**Macaca fascicularis GSK3B ([tau protein] kinase)**

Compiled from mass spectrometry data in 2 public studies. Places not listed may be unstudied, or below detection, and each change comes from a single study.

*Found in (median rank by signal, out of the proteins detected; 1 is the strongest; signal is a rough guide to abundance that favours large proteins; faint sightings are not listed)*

cerebral cortex | rank 1000 of 5300 (1 study)
spinal cord | rank 1300 of 5200 (1 study)

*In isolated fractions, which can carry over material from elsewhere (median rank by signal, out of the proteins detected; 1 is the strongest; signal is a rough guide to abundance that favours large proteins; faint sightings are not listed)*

cerebral cortex, synaptosomes | rank 1300 of 7900 (1 study)